Acyl-coenzyme A synthetase ACSM3, mitochondrial (Acsm3) in Rattus norvegicus

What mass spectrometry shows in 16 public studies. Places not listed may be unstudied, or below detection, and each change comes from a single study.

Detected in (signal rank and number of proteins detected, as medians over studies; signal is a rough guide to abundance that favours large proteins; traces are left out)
muscle: #220 of 1400 (1 study)
kidney tubules: #680 of 5900 (1 study)
kidney: #730 of 4000 (6 studies, 340 to 1000)
lung: #1200 of 5100 (1 study)
glomerulus: #1400 of 6200 (1 study)
liver: #1200 of 3600 (8 studies, middle half 990 to 1600)
hippocampus: #2900 of 4400 (1 study)
neurointermediate lobe of pituitary: #3800 of 7400 (2 studies, 3600 to 4000)

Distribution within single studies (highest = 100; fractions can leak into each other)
kidney 100, liver 46, lung 13, brain 7
kidney 100, lung 76, testis 10

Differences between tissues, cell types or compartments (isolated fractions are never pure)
kidney vs lung, in Rattus norvegicus: 8.7× higher (n=8, technical repeats)
kidney vs liver, in Rattus norvegicus: 2× higher (n=3)
tubules vs glomeruli, after ex vivo perifusion, in Rattus norvegicus: 3.8× higher (n=3)
liver vs brain, in Rattus norvegicus: 6.4× higher (n=8, technical repeats)
skeletal muscle vs liver, both fresh frozen, in Rattus norvegicus: 39× higher (n=4)
testis vs kidney, in Rattus norvegicus: 7.8× lower (n=4)